Title: TTPAL, Alpha-tocopherol transfer protein-like, Homo sapiens

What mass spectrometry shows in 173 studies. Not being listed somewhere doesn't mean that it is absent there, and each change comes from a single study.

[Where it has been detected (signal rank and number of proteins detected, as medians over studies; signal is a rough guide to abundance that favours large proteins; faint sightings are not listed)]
* entorhinal cortex	#740 of 4800 (1 study)
* bone marrow mesenchymal stem cells	#1500 of 4000 (1 study)
* A2780 cells	#2300 of 7300 (1 study)
* neutrophils	#2000 of 5000 (1 study)
* frontal cortex	#2200 of 5500 (2 studies, 1700 to 2700)
* skin organoid epidermis	#2600 of 7100 (1 study)
* colorectal cancer organoids	#2600 of 6400 (1 study)
* MDA-MB-231-LM2 cells	#2500 of 5600 (1 study)
* white matter	#2900 of 6900 (1 study)
* temporal cortex	#2500 of 4800 (2 studies, 2100 to 2900)
* 1321N1 cells	#3700 of 11000 (1 study)
* N/TERT keratinocytes	#2500 of 4700 (1 study)
* hepatocytes	#2400 of 4500 (5 studies, 2200 to 3100)
* brown adipocytes	#2000 of 3100 (1 study)
* cholangiocytes	#3200 of 7500 (1 study)
* premotor cortex	#2300 of 3700 (1 study)
* RC-K8 cells	#3300 of 7800 (1 study)
* cerebral cortex	#2900 of 5600 (3 studies, 2800 to 3800)
* Ramos cells	#3200 of 6800 (1 study)
* bronchial epithelial cells (Homo sapiens with Severe acute respiratory syndrome-related coronavirus)	#2900 of 5400 (1 study)
* bronchial epithelial cells (Homo sapiens with Severe acute respiratory syndrome coronavirus 2)	#2800 of 5400 (1 study)
* CA1 region of hippocampus	#2900 of 5300 (1 study)
* bronchial epithelial cells	#2900 of 5500 (1 study)
* brain	#3100 of 5500 (2 studies, 2200 to 3900)
* PC-3 cells	#4000 of 9000 (1 study)
* pericytes	#3400 of 6500 (1 study)
* organotypic epidermis	#3400 of 6700 (1 study)
* blood neutrophils	#2800 of 4400 (4 studies, 1800 to 3000)
* HFFF2 cells	#3400 of 6700 (1 study)
* OECM-1 cells	#3400 of 6700 (1 study)
* HMC3 cells	#3800 of 8100 (2 studies, 2200 to 5400)
* liver	#3000 of 5200 (10 studies, middle half 2900 to 3100)
* perirhinal cortex	#3000 of 4900 (1 study)
* HFFF2 cells (Homo sapiens with Human betaherpesvirus 5)	#3500 of 6800 (1 study)
* SUM159PT cells	#3200 of 5600 (1 study)
* MCF10A cells	#3500 of 6500 (2 studies, 2800 to 4100)
* HFFF-TERT fibroblasts (Homo sapiens with Human betaherpesvirus 5)	#3800 of 7800 (1 study)
* pericytes (Homo sapiens with Human immunodeficiency virus 1 with Severe acute respiratory syndrome coronavirus 2)	#3500 of 6500 (1 study)
* hippocampus	#3100 of 5000 (2 studies, 2900 to 3300)
* pericytes (Homo sapiens with Severe acute respiratory syndrome coronavirus 2)	#3600 of 6500 (1 study)
* fibroblasts (Homo sapiens with Murine respirovirus)	#3800 of 7300 (1 study)
* HFFF-TERT fibroblasts (Homo sapiens with human cytomegalovirus)	#3400 of 5800 (1 study)
* IMR-90 cells	#3900 of 7500 (1 study)
* T47D cells	#3400 of 5600 (1 study)
* fibroblasts	#3900 of 7300 (1 study)
* AC16 cells	#3600 of 6500 (2 studies, 3600 to 3700)
* LNCaP cells	#4300 of 8800 (1 study)
* PANC-1 cells	#4100 of 8200 (2 studies, 3900 to 4400)
* DAOY cells	#3800 of 7000 (1 study)
* pancreatic cancer cells	#3900 of 7000 (2 studies, 3800 to 3900)
* lymphoma cell lines	#4400 of 9100 (1 study)
* NCI-H1568 cells	#3900 of 7200 (1 study)
* BT-474 cells	#3600 of 6100 (3 studies, 2900 to 5300)
* U2OS cells	#4000 of 7600 (5 studies, 3900 to 5300)
* cultured adipocytes	#3700 of 6000 (1 study)
* SK-BR-3 cells	#3500 of 5600 (1 study)
* SW1990 cells	#4000 of 7000 (1 study)
* glioma stem cells	#4000 of 7000 (1 study)
* A549 cells	#4300 of 8000 (4 studies, 3600 to 5200)
* Calu-3 cells (Homo sapiens with Severe acute respiratory syndrome coronavirus 2)	#4200 of 7500 (2 studies, 3600 to 4800)
* COR-L24 cells	#4500 of 8500 (1 study)
* Caco-2 cells (Homo sapiens with Severe acute respiratory syndrome coronavirus 2)	#3400 of 4900 (1 study)
* JJN-3 cells	#4500 of 8400 (1 study)
* mesangial cells	#4000 of 6800 (1 study)
* hTERT RPE-1 cells	#4300 of 7800 (2 studies, 3700 to 4900)
* HFFF-TERT fibroblasts	#4000 of 6900 (2 studies, 3100 to 5000)
* U-87 MG cells	#4400 of 7900 (2 studies, 3800 to 4900)
* HFFF-TERT fibroblasts (Homo sapiens with Vaccinia virus)	#4200 of 6900 (2 studies, 3200 to 5200)
* prefrontal cortex	#4700 of 8500 (1 study)
* MDA-MB-231 cells	#4900 of 9300 (5 studies, 3000 to 6100)
* MCF7 cells	#4600 of 8100 (4 studies, 3000 to 5200)
* H441 cells	#4500 of 7600 (1 study)
* PSN1 cells	#4800 of 8900 (1 study)
* A375 cells	#4600 of 8000 (4 studies, 3500 to 5100)
* NCI-H660 cells	#5000 of 9500 (1 study)
* iPSC-derived dopaminergic neurons	#4800 of 8800 (1 study)
* foreskin fibroblasts	#4900 of 9000 (1 study)
* MDA-MB-468 cells	#4700 of 8200 (2 studies, 3600 to 5800)
* induced neurons	#4600 of 7600 (1 study)
* MIA PaCa-2 cells	#4200 of 6500 (2 studies, 3700 to 4700)
* SaOS-2 cells	#4400 of 7000 (1 study)
* urothelial cells (Homo sapiens with BK polyomavirus)	#4600 of 7500 (1 study)
* RKO cells	#4600 of 7400 (1 study)
* urothelial cells	#4600 of 7500 (1 study)
* SW480 cells	#5000 of 8500 (3 studies, 4600 to 5000)
* LM2 cells	#4700 of 7400 (1 study)
* fibroblasts (Homo sapiens with human cytomegalovirus)	#4400 of 6600 (1 study)
* BT-549 cells	#4800 of 7500 (1 study)
* hippocampal graft (Homo sapiens with Mus musculus)	#4800 of 7600 (1 study)
* cultured breast cell line	#4600 of 6900 (1 study)
* HCT116 cells	#5200 of 8800 (4 studies, 4600 to 6700)
* KYSE-270 cells	#5000 of 8300 (1 study)
* GSC456 glioblastoma stem cells	#4700 of 7000 (1 study)
* melanoma cells	#4900 of 7400 (1 study)
* A-498 cells	#4900 of 7400 (1 study)
* iPSC-derived neurons	#5200 of 8200 (2 studies, 5100 to 5200)
* MM.1S cells	#5200 of 8300 (1 study)
* HEK293T cells	#5500 of 9100 (4 studies, 4300 to 5800)
* iPSC-derived retinal pigment epithelium	#5000 of 7600 (1 study)
* SW620 cells	#5100 of 7900 (1 study)
* embryonic stem cells	#5500 of 9000 (1 study)
* embryoid bodies	#5500 of 9000 (1 study)
* HaCaT cells	#5600 of 9000 (2 studies, 4600 to 6500)
* NCI-H929 cells	#5400 of 8500 (1 study)
* BLM cells	#5200 of 7700 (1 study)
* HepG2 cells	#5300 of 8200 (4 studies, 4900 to 5500)
* NCI-H2030 cells	#5300 of 7900 (1 study)
* Jurkat cells	#5400 of 8100 (4 studies, 5200 to 5700)
* SK-MEL-28 cells	#6200 of 11000 (1 study)
* Flp-In T-REx 293 cells	#5500 of 8300 (1 study)
* HEK293 cells	#5500 of 8100 (5 studies, 2200 to 7200)
* DLD-1 cells	#5800 of 8900 (3 studies, 3200 to 6000)
* Huh7 cells	#6600 of 10000 (2 studies, 6200 to 7000)
* SNU-C5 cells (Homo sapiens with Escherichia coli)	#6300 of 9100 (1 study)
* ovarian tumor	#6200 of 8900 (1 study)
* SH-SY5Y cells	#6500 of 9400 (3 studies, 4800 to 6700)
* LS180 cells	#7200 of 11000 (1 study)

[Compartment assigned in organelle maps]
* cytosol	U2OS cells, NCI-H1568 cells, NCI-H2009 cells, NCI-H727 cells, HEK293 cells, SGBS adipocytes, SGBS preadipocytes

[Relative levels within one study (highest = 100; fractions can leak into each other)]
* HCC38 cells 100, BT-20 cells 88, MDA-MB-157 cells 58, HCC1143 cells 58, down to SUM149PT cells 41
* HCC1937 cells 100, BT-549 cells 69, MDA-MB-231 cells 62, MDA-MB-468 cells 57, down to MDA-MB-453 cells 50
* MN-60 cells 100, A3 cells 99, CCRF-SB cells 91, Jurkat cells 88, down to MHH-CALL-3 cells 32
* COR-L24 cells 100, KYSE-270 cells 46, TT cells 11, SU.86.86 cells 10
* CAL-33 cells 100, SK-N-AS cells 64, HEK293T cells 40, Jurkat cells 38
* HuH-6 cells 100, HLE cells 47, HLF cells 32, HepG2 cells 30, down to Hep3B cells 3
* Huh-6 cells 100, HLE cells 47, PH5CH-LTm cells 40, HLF cells 32, down to Hep3B cells 3

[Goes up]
* human ASC/TERT1 adipose-derived mesenchymal stem cells carrying an empty vector | osteogenic induction for 14 days vs growth medium (day 0), mock control cells | 8.2-fold (n=3)
* human ASC/TERT1 adipose-derived mesenchymal stem cells carrying a control shRNA vector | osteogenic induction for 14 days vs growth medium (day 0), control shRNA cells | 5.6-fold (n=3)
* primary B cells isolated from human peripheral blood and cultured | EBV infection (2 days) vs uninfected | 1.3-fold (n=3)
* human Calu-3 cells | SARS-CoV-2 infection (24 h) vs mock | 1.4-fold (n=3)
* human HEK293 cells | cycloheximide (100 µg/ml, 24 h) vs DMSO | 1.4-fold (n=3)
* human HEK293 cells | CC-885 (1 µM, 24 h) vs DMSO | 1.4-fold (n=3)
* human HEK293T cells | chronic heat stress 39 °C for 1 day vs 37 °C, wild type | 1.8-fold (n=3)
* human HEK293T cells | chronic heat stress 39 °C for 4 days vs 37 °C, wild type | 2.3-fold (n=3)
* human HEK293T cells | chronic heat stress 39 °C for 4 days vs 37 °C, Hsp90α knockout | 2.1-fold (n=3)
* human HEK293T cells | chronic heat stress 39 °C for 4 days vs 37 °C, Hsp90β knockout | 1.6-fold (n=3)
* H9 human embryonic stem cells differentiating into induced neurons by NGN2 induction | day 2 vs day 0 of neuronal differentiation | 1.4-fold (n=2)
* human iPSC-derived cells carrying doxycycline-inducible NGN2, cultured feeder-free | day 7 of neuronal induction vs undifferentiated iPSCs | 3-fold (n=3)
* human iPSC-derived cells carrying doxycycline-inducible NGN2, cultured feeder-free | day 14 of neuronal induction vs undifferentiated iPSCs | 2.5-fold (n=3)
* human induced pluripotent stem cells differentiated into keratinocytes in culture | day 17 of differentiation vs day 0 | 1.7-fold (n=5)
* human LM3 hepatocellular carcinoma cells | MALAT1 knockdown vs negative control | quantified only in MALAT1 knockdown (n=3)
* human MCF10A cells | TGF-β1 (10 days) vs untreated | 2.1-fold (n=2)
* human MCF7 breast cancer cells | long-term estrogen-deprived (LTED) cells in their own estrogen-free medium vs parental cells in normal medium | 1.7-fold (n=3)
* human MCF7 breast cancer cells | long-term estrogen deprivation vs parental regular medium | 1.5-fold (n=3)
* human ReNcell neural stem cells differentiated into neurons | day 18 vs day 0 of neuronal induction, 2D culture | 1.6-fold (n=2)
* human ReNcell neural stem cells differentiated into neurons | day 18 vs day 0 of neuronal induction, 3D culture | 1.4-fold (n=2)

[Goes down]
* frontal cortex tissue homogenates from human donors | cerebral amyloid angiopathy vs non-demented controls (Braak 0-3) | 1.7-fold (n=5)
* human HEK293T cells | DMAC1 knockout vs wild type | quantified only in wild type (n=3)
* human HFFF-TERT fibroblasts | MG132 (from 2 h after infection) vs no MG132, in vaccinia virus infection at 12 h | 1.5-fold (n=3)
* human induced pluripotent stem cells 201B7 vs human dermal fibroblasts HDF1388 in culture | iPSC 201B7 vs parental dermal fibroblasts | 3.3-fold (n=3)
* liver tissue from patients with hepatocellular carcinoma | hepatocellular carcinoma tumor vs adjacent non-tumor tissue | 3.7-fold (n=124)
* formalin-fixed paraffin-embedded liver tissue from patients with hepatocellular carcinoma | lymphocyte-rich hepatocellular carcinoma vs adjacent normal tissue | quantified only in adjacent normal (n=13)
* immune cell-depleted cell pellets (tumor, hepatocyte and stromal cells) from liver tissue of patients with hepatocellular carcinoma | hepatocellular carcinoma tumor vs adjacent non-tumorous liver | 2.6-fold (n=29)
* human LNCaP prostate cancer cells vs human RWPE-1 benign prostate epithelial cells | LNCaP prostate cancer cells vs benign RWPE-1 cells, both in MEM | 1.9-fold (n=3)
* in vitro differentiated human SGBS adipocytes | 10 µM TBBPA vs DMSO (4 days) | 1.9-fold (n=4)
* in vitro differentiated human SGBS adipocytes | 10 µM TCBPA vs DMSO (4 days) | 1.8-fold (n=4)
* in vitro differentiated human SGBS adipocytes | 10 µM TBBPA vs DMSO (8 days) | 2.2-fold (n=4)
* in vitro differentiated human SGBS adipocytes | 10 µM TCBPA vs DMSO (8 days) | 2.2-fold (n=4)
* post-mortem middle temporal lobe grey matter from human donors | early-onset Alzheimer's disease vs age-matched cognitively unimpaired younger controls | 1.6-fold (n=11)
* tissue-engineered human veins | reconditioning with whole blood vs decellularized | 1.6-fold (n=15)

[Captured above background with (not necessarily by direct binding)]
* APEX2 proximity-labelling streptavidin pull-downs from human HEK293 Flp-In T-REx cells | APEX2-ULK1 vs APEX2 alone, both with non-targeting siRNA | quantified only in APEX2-ULK1, control siRNA (n=3)

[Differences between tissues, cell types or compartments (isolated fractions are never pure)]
* Homo sapiens CD4+ T cells | nucleus vs cytosol, resting cells | 3.7-fold lower (n=3)
* Homo sapiens CD4+ T cells | membrane/organelle fraction vs cytosol, resting cells | 2.8-fold lower (n=3)
* Homo sapiens | foreskin fibroblasts vs H9 embryonic stem cells | 1.4-fold higher (n=3)
* Homo sapiens | immortalized HCMEC/D3 cells vs primary HBMVEC | 2.5-fold higher (n=3)
* Homo sapiens | hepatic stellate cells vs hepatocytes | 13-fold lower (n=3)
* Homo sapiens | HLE cells vs PH5CH hepatocytes | 2.3-fold higher (n=3)
* Homo sapiens | liver sinusoidal endothelial cells vs hepatocytes | 9.8-fold lower (n=3)